**snr-2 Probable small nuclear ribonucleoprotein-associated protein B in Caenorhabditis elegans**

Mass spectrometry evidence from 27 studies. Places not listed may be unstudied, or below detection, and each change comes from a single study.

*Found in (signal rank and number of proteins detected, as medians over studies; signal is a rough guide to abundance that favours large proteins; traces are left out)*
• L4 larva [#520 of 6000 (1 study)]
• whole body [#690 of 4900 (10 studies, middle half 580 to 900)]
• embryo [#460 of 1900 (1 study)]
• whole animal [#770 of 5000 (3 studies, 770 to 1400)]
• whole organism [#820 of 4500 (5 studies, 530 to 2100)]
• young adult [#880 of 4900 (3 studies, 650 to 3000)]
• gonad [#680 of 2500 (1 study)]
• adult worm [#640 of 2100 (1 study)]
• gravid adult [#870 of 3400 (1 study)]
• dauer larva [#1200 of 3100 (1 study)]
• larva [#1200 of 3300 (1 study)]

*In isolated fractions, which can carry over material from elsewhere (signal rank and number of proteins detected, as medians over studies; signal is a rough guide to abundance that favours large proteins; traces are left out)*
• L4 larva, mitochondria [#480 of 5900 (1 study)]
• whole-animal lysate, soluble fraction [#1100 of 4000 (1 study)]

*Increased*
• added Sip1 vs no added chaperone — soluble fraction of lysate from non-synchronized hsp-17 deletion Caenorhabditis elegans heated at 37 °C — 1.6× (n=4)
• day 5 vs day 1 of adulthood, wild type — whole adult C. elegans worms — 2.1× (n=4)

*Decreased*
• adult day 5 vs adult day 1 — single whole adult Caenorhabditis elegans worms — 1.5× (n=11)

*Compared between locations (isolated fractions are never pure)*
• gonad vs intestine, single-worm tissue — Caenorhabditis elegans — 8.9× higher (n=6)
• gonad vs intestine, tissue pooled from five worms — Caenorhabditis elegans — 4.2× higher (n=4)